Title: Il17rd (Interleukin-17 receptor D), Mus musculus

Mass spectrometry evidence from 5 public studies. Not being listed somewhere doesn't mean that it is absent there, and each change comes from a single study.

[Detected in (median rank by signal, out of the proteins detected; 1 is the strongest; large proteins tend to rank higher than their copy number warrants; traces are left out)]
* posterior presomitic mesoderm [#4300 of 7400 (1 study)]
* anterior presomitic mesoderm [#4900 of 7500 (1 study)]

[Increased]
* mouse embryonic stem cell-derived gastruloids; 72 h vs 0 h: quantified only in 72 h (n=3)
* mouse embryonic stem cell-derived gastruloids; 96 h vs 0 h: quantified only in 96 h (n=3)
* mouse embryonic stem cell-derived gastruloids; 120 h vs 0 h: quantified only in 120 h (n=3)
* primary hepatocytes isolated from liver of adult male C57BL/6NTac mice and 2D-cultured vs liver of adult male C57BL/6NTac mice; 24 h 2D culture of primary hepatocytes vs whole liver: quantified only in Cultured 24 h (n=8)

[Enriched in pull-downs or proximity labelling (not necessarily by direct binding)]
* anti-HA pull-downs from immortalized mouse embryonic fibroblasts; LysoTag lysosome IP vs mock IP, wild-type VPS35: quantified only in WT lysosome IP (n=6)

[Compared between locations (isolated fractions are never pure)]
* Mus musculus; somites vs anterior PSM at timepoint 1: 3.3-fold lower (n=4)

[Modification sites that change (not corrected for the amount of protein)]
* Y343 phosphotyrosine (Q8JZL1): mouse NMuMG mammary epithelial cells stably expressing the indicated construct; Fgfr2 lacking exon 18 vs full-length Fgfr2: quantified only in Fgfr2-dE18 (n=3)